**slyB – Outer membrane lipoprotein, Pseudomonas putida**

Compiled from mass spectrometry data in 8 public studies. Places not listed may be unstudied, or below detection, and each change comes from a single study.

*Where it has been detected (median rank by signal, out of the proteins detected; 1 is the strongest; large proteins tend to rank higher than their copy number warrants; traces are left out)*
- cultured cells [#400 of 2100 (8 studies, middle half 190 to 780)]

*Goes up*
- isoprenol vs no isoprenol, in Pseudomonas putida KT2440 strain HGL0496 cultured in M9 glucose medium: 1.6-fold (n=3)
- isoprenol vs no isoprenol, in Pseudomonas putida KT2440 strain HGL0638 cultured in M9 glucose medium: 1.8-fold (n=3)
- isoprenol vs no isoprenol, in Pseudomonas putida KT2440 strain HGL0640 cultured in M9 glucose medium: 2.3-fold (n=3)